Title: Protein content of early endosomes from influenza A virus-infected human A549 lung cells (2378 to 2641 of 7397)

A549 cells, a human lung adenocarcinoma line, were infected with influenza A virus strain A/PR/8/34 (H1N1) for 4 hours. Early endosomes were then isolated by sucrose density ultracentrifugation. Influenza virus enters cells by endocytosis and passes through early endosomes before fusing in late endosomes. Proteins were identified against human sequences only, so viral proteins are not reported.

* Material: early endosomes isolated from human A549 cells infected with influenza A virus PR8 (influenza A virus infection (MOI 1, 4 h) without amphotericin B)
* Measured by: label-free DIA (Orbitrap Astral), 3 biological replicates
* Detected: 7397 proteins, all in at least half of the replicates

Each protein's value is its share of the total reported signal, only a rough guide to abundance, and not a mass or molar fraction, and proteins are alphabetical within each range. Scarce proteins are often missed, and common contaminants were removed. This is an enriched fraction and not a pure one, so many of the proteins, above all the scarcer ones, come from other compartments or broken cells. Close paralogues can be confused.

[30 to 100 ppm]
gene,accession,protein_name,known_location
ABCA12,Q86UK0,Glucosylceramide transporter ABCA12,cytoplasmic vesicle and secretory vesicle membrane
ABHD15,Q6UXT9,Protein ABHD15,secreted
ABR,Q12979,Active breakpoint cluster region-related protein,cell projection and dendritic spine
ACOT13,Q9NPJ3,Acyl-coenzyme A thioesterase 13,cytoplasm and cytosol
ADAR,P55265,Double-stranded RNA-specific adenosine deaminase,cytoplasm and nucleus
ADCY6,O43306,Adenylate cyclase type 6,cell membrane and cell projection
ADISSP,Q9GZN8,Adipose-secreted signaling protein,secreted
AFG3L2,Q9Y4W6,Mitochondrial inner membrane m-AAA protease component AFG3L2,mitochondrion
AFTPH,Q6ULP2,Aftiphilin,cytoplasm and perinuclear region
AIP,O00170,AH receptor-interacting protein,cytoplasm
ANPEP,P15144,Aminopeptidase N,cell membrane
ARL15,Q9NXU5,ADP-ribosylation factor-like protein 15,
ARL2,P36404,ADP-ribosylation factor-like protein 2,mitochondrion and cytoplasm
ATP13A2,Q9NQ11,Polyamine-transporting ATPase 13A2,lysosome and late endosome membrane
ATP5PB,P24539,"ATP synthase peripheral stalk subunit b, mitochondrial",mitochondrion
ATP8B2,P98198,Phospholipid-transporting ATPase ID,cell membrane and endoplasmic reticulum
ATRAID,Q6UW56,All-trans retinoic acid-induced differentiation factor,nucleus and cell membrane
BCAP29,Q9UHQ4,B-cell receptor-associated protein 29,endoplasmic reticulum
BCL2L1,Q07817,Bcl-2-like protein 1,mitochondrion and cytoplasmic vesicle
BLZF1,Q9H2G9,Golgin-45,Golgi and nucleus
BRI3BP,Q8WY22,BRI3-binding protein,mitochondrion
C1D,Q13901,Nuclear nucleic acid-binding protein C1D,nucleus and cytoplasm
C1orf198,Q9H425,Uncharacterized protein C1orf198,cytoplasm
CALCOCO1,Q9P1Z2,Calcium-binding and coiled-coil domain-containing protein 1,cytoplasm and nucleus
CALCOCO2,Q13137,Calcium-binding and coiled-coil domain-containing protein 2,cytoplasm and perinuclear region
CD276,Q5ZPR3,CD276 antigen,membrane
CDC123,O75794,Translation initiation factor eIF2 assembly protein,cytoplasm
CDC73,Q6P1J9,Parafibromin,nucleus
CDKAL1,Q5VV42,Threonylcarbamoyladenosine tRNA methylthiotransferase,endoplasmic reticulum
CDS2,O95674,Phosphatidate cytidylyltransferase 2,endoplasmic reticulum
CHMP2B,Q9UQN3,Charged multivesicular body protein 2b,cytoplasm and cytosol
CHMP4A,Q9BY43,Charged multivesicular body protein 4a,cytoplasmic vesicle membrane and late endosome membrane
CLN5,O75503,Bis(monoacylglycero)phosphate synthase CLN5,lysosome and membrane
CLNS1A,P54105,Methylosome subunit pICln,cytoplasm and cytosol
CLUH,O75153,Clustered mitochondria protein homolog,cytoplasm and cytoplasmic granule
CNPY4,Q8N129,Protein canopy homolog 4,secreted
COG5,Q9UP83,Conserved oligomeric Golgi complex subunit 5,cytoplasm and cytosol
COMMD2,Q86X83,COMM domain-containing protein 2,cytoplasm
COMMD8,Q9NX08,COMM domain-containing protein 8,cytoplasm and nucleus
COPS8,Q99627,COP9 signalosome complex subunit 8,cytoplasm and nucleus
CRYZL1,O95825,Quinone oxidoreductase-like protein 1,early endosome
CSNK1E,P49674,Casein kinase I isoform epsilon,cytoplasm and nucleus
CSNK1G1,Q9HCP0,Casein kinase I isoform gamma-1,cytoplasm
CTPS1,P17812,CTP synthase 1,cytoplasm and cytosol
CUL1,Q13616,Cullin-1,
CYP24A1,Q07973,"1,25-dihydroxyvitamin D(3) 24-hydroxylase, mitochondrial",mitochondrion
CYR61,Q9UID7,CYR61 protein,
DBNL,Q9UJU6,Drebrin-like protein,cytoplasm and cytoskeleton
DCTN2,Q13561,Dynactin subunit 2,cytoplasm and cytoskeleton
DCTN4,Q9UJW0,Dynactin subunit 4,cytoplasm and cytoskeleton
DCTPP1,Q9H773,dCTP pyrophosphatase 1,mitochondrion and nucleus
DDX10,Q13206,Probable ATP-dependent RNA helicase DDX10,cytoplasm and nucleus
DENND4C,Q5VZ89,DENN domain-containing protein 4C,cytoplasmic vesicle membrane and cell membrane
DHRS7,Q9Y394,Dehydrogenase/reductase SDR family member 7,endoplasmic reticulum
DIP2C,Q9Y2E4,Disco-interacting protein 2 homolog C,
DMTN,Q08495,Dematin,cytoplasm and cytosol
DNAJB1,P25685,DnaJ homolog subfamily B member 1,cytoplasm and nucleus
DNAJC2,Q99543,DnaJ homolog subfamily C member 2,nucleus and cytoplasm
DPY19L1,Q2PZI1,Protein C-mannosyl-transferase DPY19L1,endoplasmic reticulum
DSE,Q9UL01,Dermatan-sulfate epimerase,endoplasmic reticulum and Golgi
DST,Q03001,Dystonin,cytoplasm and cytoskeleton
DVL1,O14640,Segment polarity protein dishevelled homolog DVL-1,cell membrane and cytoplasm
DYNC1LI1,Q9Y6G9,Cytoplasmic dynein 1 light intermediate chain 1,cytoplasm and chromosome
EEF1A2,Q05639,Elongation factor 1-alpha 2,endoplasmic reticulum
EGFL7,Q9UHF1,Epidermal growth factor-like protein 7,secreted and extracellular space
EIF2AK2,P19525,"Interferon-induced, double-stranded RNA-activated protein kinase",cytoplasm and nucleus
EIF3C,Q99613,Eukaryotic translation initiation factor 3 subunit C,cytoplasm
EIF4E,P06730,Eukaryotic translation initiation factor 4E,cytoplasm and p-body
EML4,Q9HC35,Echinoderm microtubule-associated protein-like 4,cytoplasm and cytoskeleton
EMP3,P54852,Epithelial membrane protein 3,membrane
EPN1,Q9Y6I3,Epsin-1,cytoplasm and cell membrane
EPS15,P42566,Epidermal growth factor receptor substrate 15,cytoplasm and cell membrane
ERH,P84090,Enhancer of rudimentary homolog,nucleus
ERLEC1,Q96DZ1,Endoplasmic reticulum lectin 1,endoplasmic reticulum
EXOC2,Q96KP1,Exocyst complex component 2,midbody and midbody ring
EXOC6B,Q9Y2D4,Exocyst complex component 6B,
EXOC8,Q8IYI6,Exocyst complex component 8,cytoplasm and perinuclear region
FAM107B,Q9H098,Protein FAM107B,
FAM171A1,Q5VUB5,Protein FAM171A1,cell membrane
FAM234B,A2RU67,Protein FAM234B,membrane and Golgi
FBXL2,Q9UKC9,F-box/LRR-repeat protein 2,membrane
FBXO17,Q96EF6,F-box only protein 17,
FHOD1,Q9Y613,FH1/FH2 domain-containing protein 1,cytoplasm and cytoskeleton
FKBP14,Q9NWM8,Peptidyl-prolyl cis-trans isomerase FKBP14,endoplasmic reticulum
FZD6,O60353,Frizzled-6,membrane and cell membrane
GCC1,Q96CN9,GRIP and coiled-coil domain-containing protein 1,cytoplasm and Golgi
GDE1,Q9NZC3,Glycerophosphodiester phosphodiesterase 1,cell membrane and cytoplasmic vesicle membrane
GET4,Q7L5D6,Golgi to ER traffic protein 4 homolog,cytoplasm and cytosol
GFPT1,Q06210,Glutamine--fructose-6-phosphate aminotransferase [isomerizing] 1,
GNG5,P63218,Guanine nucleotide-binding protein G(I)/G(S)/G(O) subunit gamma-5,cell membrane
GOLGA1,Q92805,Golgin subfamily A member 1,Golgi and cytoplasmic vesicle
GPR89A/GPR89B,B7ZAQ6,Golgi pH regulator A,Golgi
GRAMD1B,Q3KR37,Protein Aster-B,endoplasmic reticulum and cell membrane
GUSB,P08236,Beta-glucuronidase,lysosome
HEG1,Q9ULI3,Protein HEG homolog 1,cell membrane and cell junction
HINT2,Q9BX68,Adenosine 5'-monophosphoramidase HINT2,mitochondrion
HIP1R,O75146,Huntingtin-interacting protein 1-related protein,cytoplasm and perinuclear region
HNRNPH3,P31942,Heterogeneous nuclear ribonucleoprotein H3,nucleus
HSPA12A,O43301,Heat shock 70 kDa protein 12A,cytoplasm and nucleus
IL36G,Q9NZH8,Interleukin-36 gamma,cytoplasm and secreted
ILK,Q13418,Scaffold protein ILK,cell junction and focal adhesion
ITFG1,Q8TB96,T-cell immunomodulatory protein,secreted and membrane
ITPRID2,P28290,Protein ITPRID2,cytoplasm
ITSN1,Q15811,Intersectin-1,endomembrane system and synapse
JAG1,P78504,Protein jagged-1,membrane and cell membrane
JCHAIN,P01591,Immunoglobulin J chain,secreted
KIAA1217,Q5T5P2,Sickle tail protein homolog,cytoplasm and cytoskeleton
KIF13B,Q9NQT8,Kinesin-like protein KIF13B,cytoplasm and cytoskeleton
KNOP1,Q1ED39,Lysine-rich nucleolar protein 1,nucleus and nucleolus
LAS1L,Q9Y4W2,Ribosomal biogenesis protein LAS1L,nucleus and nucleolus
LDLRAD3,Q86YD5,Low-density lipoprotein receptor class A domain-containing protein 3,cell membrane
LMF2,Q9BU23,Lipase maturation factor 2,endoplasmic reticulum
LMNB2,Q03252,Lamin-B2,nucleus
LMTK2,Q8IWU2,Serine/threonine-protein kinase LMTK2,membrane
LRCH1,Q9Y2L9,Leucine-rich repeat and calponin homology domain-containing protein 1,cytoplasm
LRRC8C,Q8TDW0,Volume-regulated anion channel subunit LRRC8C,cell membrane and endoplasmic reticulum
MAN1A2,O60476,"Mannosyl-oligosaccharide 1,2-alpha-mannosidase IB",Golgi
MBLAC2,Q68D91,Acyl-coenzyme A thioesterase MBLAC2,endoplasmic reticulum and cell membrane
MCM5,P33992,DNA replication licensing factor MCM5,nucleus and chromosome
MED1,Q15648,Mediator of RNA polymerase II transcription subunit 1,nucleus
MEGF8,Q7Z7M0,Multiple epidermal growth factor-like domains protein 8,membrane
MFSD10,Q14728,Major facilitator superfamily domain-containing protein 10,nucleus and cell membrane
MFSD12,Q6NUT3,Major facilitator superfamily domain-containing protein 12,melanosome membrane and lysosome
MISP3,Q96FF7,Uncharacterized protein MISP3,
MLST8,Q9BVC4,Target of rapamycin complex subunit LST8,lysosome and cytoplasm
MOB4,Q9Y3A3,MOB-like protein phocein,cytoplasm and perinuclear region
MON1B,Q7L1V2,Vacuolar fusion protein MON1 homolog B,
MRPL11,Q9Y3B7,Large ribosomal subunit protein uL11m,mitochondrion
MSH6,P52701,DNA mismatch repair protein Msh6,nucleus and chromosome
MTHFD2,P13995,"Bifunctional methylenetetrahydrofolate dehydrogenase/cyclohydrolase, mitochondrial",mitochondrion
MTREX,P42285,Exosome RNA helicase MTR4,nucleus and nucleoplasm
MYH7,P12883,Myosin-7,cytoplasm and myofibril
NAAA,Q02083,N-acylethanolamine-hydrolyzing acid amidase,lysosome and membrane
NASP,P49321,Nuclear autoantigenic sperm protein,cytoplasm and nucleus
NCAPD2,Q15021,Condensin complex subunit 1,nucleus and cytoplasm
NDC1,Q9BTX1,Nucleoporin NDC1,nucleus and nuclear pore complex
NDUFS1,P28331,"NADH-ubiquinone oxidoreductase 75 kDa subunit, mitochondrial",mitochondrion
NHSL3,Q9P206,NHS-like protein 3,
NIT2,Q9NQR4,Omega-amidase NIT2,cytoplasm
NLN,Q9BYT8,"Neurolysin, mitochondrial",mitochondrion and cytoplasm
NSUN2,Q08J23,RNA cytosine C(5)-methyltransferase NSUN2,nucleus and nucleolus
NTN4,Q9HB63,Netrin-4,secreted and extracellular space
NUFIP2,Q7Z417,FMR1-interacting protein NUFIP2,nucleus and cytoplasm
NUP50,Q9UKX7,Nuclear pore complex protein Nup50,nucleus and nuclear pore complex
NUP98,P52948,Nuclear pore complex protein Nup98-Nup96,nucleus and nuclear pore complex
ORAI1,Q96D31,Calcium release-activated calcium channel protein 1,cell membrane and basolateral cell membrane
OSBP,P22059,Oxysterol-binding protein 1,cytoplasm and cytosol
PARD6G,Q9BYG4,Partitioning defective 6 homolog gamma,cytoplasm and cell membrane
PCBP1,Q15365,Poly(rC)-binding protein 1,nucleus and cytoplasm
PCM1,Q15154,Pericentriolar material 1 protein,cytoplasm and cytoskeleton
PDS5A,Q29RF7,Sister chromatid cohesion protein PDS5 homolog A,nucleus
PELP1,Q8IZL8,"Proline-, glutamic acid- and leucine-rich protein 1",nucleus and nucleolus
PFDN4,Q9NQP4,Prefoldin subunit 4,nucleus and cytoplasm
PFDN5,Q99471,Prefoldin subunit 5,nucleus and cytoplasm
PIEZO1,Q92508,Piezo-type mechanosensitive ion channel component 1,endoplasmic reticulum and cell membrane
PIGU,Q9H490,GPI-anchor transamidase component PIGU,endoplasmic reticulum
PIP4P2,Q8N4L2,"Type 2 phosphatidylinositol 4,5-bisphosphate 4-phosphatase",late endosome membrane and lysosome
PKMYT1,Q99640,Membrane-associated tyrosine- and threonine-specific cdc2-inhibitory kinase,endoplasmic reticulum and Golgi
PLA2G15,Q8NCC3,Lysosomal phospholipase A and acyltransferase,lysosome and secreted
PLEKHG3,A1L390,Pleckstrin homology domain-containing family G member 3,cytoplasm and cytoskeleton
POLR1G,O15446,DNA-directed RNA polymerase I subunit RPA34,nucleus and nucleolus
PPFIA1,Q13136,Liprin-alpha-1,cytoplasm and cell cortex
PPP2R5D,Q14738,Serine/threonine-protein phosphatase 2A 56 kDa regulatory subunit delta isoform,cytoplasm and nucleus
PPP2R5E,Q16537,Serine/threonine-protein phosphatase 2A 56 kDa regulatory subunit epsilon isoform,cytoplasm
PPT1,P50897,Palmitoyl-protein thioesterase 1,lysosome and secreted
PREP,P48147,Prolyl endopeptidase,cytoplasm
PRKAR1A,P10644,cAMP-dependent protein kinase type I-alpha regulatory subunit,cell membrane
PRKCQ,Q04759,Protein kinase C theta type,cytoplasm and cell membrane
PROCR,Q9UNN8,Endothelial protein C receptor,membrane
PRR11,Q96HE9,Proline-rich protein 11,cytoplasm and nucleus
PSD3,Q9NYI0,PH and SEC7 domain-containing protein 3,cell membrane and cell projection
PSPH,P78330,Phosphoserine phosphatase,cytoplasm and cytosol
PTGES3,Q15185,Prostaglandin E synthase 3,cytoplasm
PTP4A1,Q93096,Protein tyrosine phosphatase type IVA 1,cell membrane and early endosome
PTPA,Q15257,Serine/threonine-protein phosphatase 2A activator,cytoplasm and nucleus
PTPN2,P17706,Tyrosine-protein phosphatase non-receptor type 2,endoplasmic reticulum and nucleus
QDPR,P09417,Dihydropteridine reductase,
RAB24,Q969Q5,Ras-related protein Rab-24,cytoplasm and cytosol
RAP2B,P61225,Ras-related protein Rap-2b,recycling endosome membrane
RBM12,Q9NTZ6,RNA-binding protein 12,nucleus
RCE1,Q9Y256,CAAX prenyl protease 2,endoplasmic reticulum
REEP3,Q6NUK4,Receptor expression-enhancing protein 3,endoplasmic reticulum
REEP4,Q9H6H4,Receptor expression-enhancing protein 4,endoplasmic reticulum
RHBDD2,Q6NTF9,Rhomboid domain-containing protein 2,Golgi
RHBDF1,Q96CC6,Inactive rhomboid protein 1,endoplasmic reticulum and Golgi
RHOBTB3,O94955,Rho-related BTB domain-containing protein 3,Golgi
RICTOR,Q6R327,Rapamycin-insensitive companion of mTOR,cell membrane and endoplasmic reticulum
RNF121,Q9H920,E3 ubiquitin ligase RNF121,endoplasmic reticulum
RPS21,P63220,Small ribosomal subunit protein eS21,cytoplasm and cytosol
RPS7,P62081,Small ribosomal subunit protein eS7,cytoplasm and cytoskeleton
RRP9,O43818,U3 small nucleolar RNA-interacting protein 2,nucleus and nucleolus
SAE1,Q9UBE0,SUMO-activating enzyme subunit 1,nucleus
SAMM50,Q9Y512,Sorting and assembly machinery component 50 homolog,mitochondrion and cytoplasm
SARNP,P82979,SAP domain-containing ribonucleoprotein,nucleus
SBF1,O95248,Myotubularin-related protein 5,cytoplasm and perinuclear region
SCAF11,Q99590,Protein SCAF11,nucleus
SDK1,Q7Z5N4,Protein sidekick-1,cell membrane and synapse
SDK2,Q58EX2,Protein sidekick-2,cell membrane and synapse
SELENOT,P62341,Thioredoxin reductase-like selenoprotein T,endoplasmic reticulum
SEPTIN8,Q92599,Septin-8,cytoplasm and cytoskeleton
SFT2D3,Q587I9,Vesicle transport protein SFT2C,membrane
SGCE,O43556,Epsilon-sarcoglycan,cell membrane and sarcolemma
SH3KBP1,Q96B97,SH3 domain-containing kinase-binding protein 1,cytoplasm and cytoskeleton
SHC1,P29353,SHC-transforming protein 1,cytoplasm and cell junction
SIDT2,Q8NBJ9,SID1 transmembrane family member 2,lysosome and cell membrane
SLC26A11,Q86WA9,Sodium-independent sulfate anion transporter,cell membrane and lysosome
SLC2A8,Q9NY64,"Solute carrier family 2, facilitated glucose transporter member 8",cell membrane and cytoplasmic vesicle membrane
SLC35F6,Q8N357,Solute carrier family 35 member F6,mitochondrion and lysosome
SLC7A11,Q9UPY5,Cystine/glutamate transporter,cell membrane and cell projection
SLC8B1,Q6J4K2,Mitochondrial sodium/calcium exchanger protein,mitochondrion
SLC9A7,Q96T83,Sodium/hydrogen exchanger 7,Golgi and recycling endosome membrane
SMIM1,B2RUZ4,Small integral membrane protein 1,cell membrane
SNU13,P55769,NHP2-like protein 1,nucleus and nucleolus
SNX11,Q9Y5W9,Sorting nexin-11,cell membrane and endosome
SNX16,P57768,Sorting nexin-16,early endosome membrane and late endosome membrane
SPRED2,Q7Z698,"Sprouty-related, EVH1 domain-containing protein 2",cell membrane and cytoplasmic vesicle
SRP72,O76094,Signal recognition particle subunit SRP72,cytoplasm and endoplasmic reticulum
STAM2,O75886,Signal transducing adapter molecule 2,cytoplasm and early endosome membrane
STK10,O94804,Serine/threonine-protein kinase 10,cell membrane
STX18,Q9P2W9,Syntaxin-18,endoplasmic reticulum and Golgi
STX2,P32856,Syntaxin-2,membrane
SUSD6,Q92537,Sushi domain-containing protein 6,membrane
SYNPO,Q8N3V7,Synaptopodin,cytoplasm and cytoskeleton
SYNRG,Q9UMZ2,Synergin gamma,cytoplasm and Golgi
SYTL2,Q9HCH5,Synaptotagmin-like protein 2,cytoplasm and cell membrane
TAPT1,Q6NXT6,Transmembrane anterior posterior transformation protein 1 homolog,cytoplasm and cytoskeleton
TBC1D2B,Q9UPU7,TBC1 domain family member 2B,early endosome
TBC1D5,Q92609,TBC1 domain family member 5,endosome membrane and cytoplasmic vesicle
TBCD,Q9BTW9,Tubulin-specific chaperone D,cell junction and tight junction
THOP1,P52888,Thimet oligopeptidase,cytoplasm
THSD4,Q6ZMP0,Thrombospondin type-1 domain-containing protein 4,secreted and extracellular space
TIPRL,O75663,TIP41-like protein,cytoplasm
TMEM259,Q4ZIN3,Membralin,endoplasmic reticulum
TMEM87B,Q96K49,Transmembrane protein 87B,Golgi
TNFAIP1,Q13829,BTB/POZ domain-containing adapter for CUL3-mediated RhoA degradation protein 2,cytoplasm and nucleus
TOMM22,Q9NS69,Mitochondrial import receptor subunit TOM22 homolog,mitochondrion
TPRG1L,Q5T0D9,Tumor protein p63-regulated gene 1-like protein,cytoplasmic vesicle and secretory vesicle
TRAF2,Q12933,TNF receptor-associated factor 2,cytoplasm
TRAPPC9,Q96Q05,Trafficking protein particle complex subunit 9,Golgi and endoplasmic reticulum
TRIM28,Q13263,Transcription intermediary factor 1-beta,nucleus
TRIO,O75962,Triple functional domain protein,cytoplasm and cell projection
TRIP13,Q15645,Pachytene checkpoint protein 2 homolog,
TRPM7,Q96QT4,Transient receptor potential cation channel subfamily M member 7,cell membrane and cytoplasmic vesicle membrane
TSKU,Q8WUA8,Tsukushi,secreted
TSPAN9,O75954,Tetraspanin-9,membrane
TVP23B,Q9NYZ1,Golgi apparatus membrane protein TVP23 homolog B,membrane
UBE2K,P61086,Ubiquitin-conjugating enzyme E2 K,cytoplasm
UBL3,O95164,Ubiquitin-like protein 3,cell membrane
UBR4,Q5T4S7,E3 ubiquitin-protein ligase UBR4,cytoplasm and cytoskeleton
UCHL5,Q9Y5K5,Ubiquitin carboxyl-terminal hydrolase isozyme L5,cytoplasm and nucleus
UMPS,P11172,Uridine 5'-monophosphate synthase,
UQCRQ,O14949,Cytochrome b-c1 complex subunit 8,mitochondrion
UTP14A,Q9BVJ6,U3 small nucleolar RNA-associated protein 14 homolog A,nucleus and nucleolus
VKORC1L1,Q8N0U8,Vitamin K epoxide reductase complex subunit 1-like protein 1,endoplasmic reticulum
VMA22,Q96NT0,Vacuolar ATPase assembly protein VMA22,endosome and lysosome
VPS37C,A5D8V6,Vacuolar protein sorting-associated protein 37C,late endosome membrane
VSIG10,Q8N0Z9,V-set and immunoglobulin domain-containing protein 10,membrane
WASF2,Q9Y6W5,Actin-binding protein WASF2,cytoplasm and cytoskeleton
WDR36,Q8NI36,WD repeat-containing protein 36,nucleus and nucleolus
WDR77,Q9BQA1,Methylosome protein WDR77,nucleus and cytoplasm
XPO7,Q9UIA9,Exportin-7,cytoplasm and nucleus
XRN2,Q9H0D6,5'-3' exoribonuclease 2,nucleus and nucleolus
ZNF185,O15231,Zinc finger protein 185,cytoplasm and cytoskeleton
ZYX,Q15942,Zyxin,cytoplasm and cytoskeleton